# RAC2 Ras-related C3 botulinum toxin substrate 2 in Bos taurus

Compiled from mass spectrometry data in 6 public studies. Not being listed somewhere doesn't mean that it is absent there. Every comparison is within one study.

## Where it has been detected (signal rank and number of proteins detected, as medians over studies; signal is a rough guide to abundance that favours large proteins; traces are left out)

milk somatic cells  #76 of 1500 (1 study)
peripheral blood lymphocytes  #160 of 1900 (1 study)
milk  #61 of 160 (1 study)
submandibular gland  #1200 of 3100 (1 study)
Brie cheese (microbial community with Bos taurus)  #920 of 1400 (1 study)

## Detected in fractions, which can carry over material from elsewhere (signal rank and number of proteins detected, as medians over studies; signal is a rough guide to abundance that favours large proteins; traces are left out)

seminal plasma, extracellular vesicles  #310 of 1800 (1 study)